== Bos taurus SDC4 (Syndecan) ==

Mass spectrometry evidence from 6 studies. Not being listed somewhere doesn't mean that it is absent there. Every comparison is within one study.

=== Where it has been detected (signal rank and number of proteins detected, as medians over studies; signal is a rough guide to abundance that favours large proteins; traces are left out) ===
blastocyst  #900 of 2300 (1 study)
cumulus cells  #1200 of 2100 (1 study)
kidney  #2000 of 5200 (1 study)
testis  #2600 of 4400 (1 study)

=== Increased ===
TNFα/IL-6/sIL-6R cytokines vs untreated [culture medium of knee articular cartilage explants from 1-2-week-old calves]: 26x (n=3)
injury plus cytokines vs untreated [culture medium of knee articular cartilage explants from 1-2-week-old calves]: 40x (n=3)
conventional differentiation medium vs undifferentiated myoblasts in myoblast medium [primary bovine myoblast lines derived from skeletal muscle and expanded in culture]: 1.5x (n=2)